Title: Pseudomonas putida Sensor protein (czrSA)

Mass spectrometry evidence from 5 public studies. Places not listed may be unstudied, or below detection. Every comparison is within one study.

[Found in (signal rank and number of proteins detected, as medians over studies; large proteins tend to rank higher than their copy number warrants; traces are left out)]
- cultured cells: no. 1600 of 2300 (4 studies, 1000 to 1900)

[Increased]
- CRISPRi PP_0751+PP_0814+PP_4189 vs control strain — Pseudomonas putida KT2440 CRISPRi strains engineered for isoprenol production — 2.4x (n=3)
- CRISPRi PP_0812+PP_0813+PP_4189 vs control strain — Pseudomonas putida KT2440 CRISPRi strains engineered for isoprenol production — 2.1x (n=3)

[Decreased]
- p-coumarate added to D-alanine and L-malate vs D-alanine and L-malate alone — engineered Pseudomonas putida KT2440 strain grown in M9 minimal medium — 5.3x (n=3)